== ALY1 (Arrestin-related trafficking adapter 6), Saccharomyces cerevisiae ==

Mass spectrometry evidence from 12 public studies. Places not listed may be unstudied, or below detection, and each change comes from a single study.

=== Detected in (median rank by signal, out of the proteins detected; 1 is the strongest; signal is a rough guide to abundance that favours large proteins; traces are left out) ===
• cultured cells | #2500 of 4400 (7 studies, 1900 to 2700)

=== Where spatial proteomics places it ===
• cytosol | yeast cells

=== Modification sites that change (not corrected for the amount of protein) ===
• S245 phosphorylation (P36117): rapamycin for 1 h vs untreated, in npr1 deletion cells — Saccharomyces cerevisiae cells grown in synthetic dextrose complete medium — 1.6-fold higher (n=3)
• S245 phosphorylation (P36117): nitrogen starvation vs exponential growth, wild type — Saccharomyces cerevisiae wild-type cells grown in synthetic dextrose complete medium — 5.6-fold higher (n=6)
• S252 phosphorylation (P36117): rapamycin for 1 h vs untreated, in npr1 deletion cells — Saccharomyces cerevisiae cells grown in synthetic dextrose complete medium — 2-fold lower (n=3)
• S252 phosphorylation (P36117): nitrogen starvation vs exponential growth, wild type — Saccharomyces cerevisiae wild-type cells grown in synthetic dextrose complete medium — 1.6-fold lower (n=6)
• S568 phosphorylation (P36117): rapamycin for 1 h vs untreated, in npr1 deletion cells — Saccharomyces cerevisiae cells grown in synthetic dextrose complete medium — 1.6-fold lower (n=3)
• S568 phosphorylation (P36117): nitrogen starvation vs exponential growth, wild type — Saccharomyces cerevisiae wild-type cells grown in synthetic dextrose complete medium — 2.8-fold lower (n=6)
• S569 phosphorylation (P36117): 8 days of starvation vs exponential growth, both untreated — Saccharomyces cerevisiae cells grown in SD medium — 6.9-fold lower (n=3)
• S569 phosphorylation (P36117): starvation vs exponential growth — Saccharomyces cerevisiae BY4741 cells — 4.6-fold lower (n=2)
• S573 phosphorylation (P36117): 8 days of starvation vs exponential growth, both untreated — Saccharomyces cerevisiae cells grown in SD medium — 2.7-fold lower (n=3)
• S573 phosphorylation (P36117): starvation vs exponential growth — Saccharomyces cerevisiae BY4741 cells — 5.4-fold lower (n=2)
• S596 phosphorylation (P36117): nitrogen starvation vs exponential growth, wild type — Saccharomyces cerevisiae wild-type cells grown in synthetic dextrose complete medium — 1.5-fold lower (n=6)
• S659 phosphorylation (P36117): nitrogen starvation vs exponential growth, wild type — Saccharomyces cerevisiae wild-type cells grown in synthetic dextrose complete medium — 5.3-fold lower (n=6)
• S757 phosphorylation (P36117): rapamycin for 1 h vs untreated, in npr1 deletion cells — Saccharomyces cerevisiae cells grown in synthetic dextrose complete medium — 3.8-fold lower (n=3)
• S824 phosphorylation (P36117): nitrogen starvation vs exponential growth, wild type — Saccharomyces cerevisiae wild-type cells grown in synthetic dextrose complete medium — 1.7-fold higher (n=6)
• S873 and/or S876 phosphorylation (P36117): nitrogen starvation vs exponential growth, wild type — Saccharomyces cerevisiae wild-type cells grown in synthetic dextrose complete medium — 2-fold higher (n=6)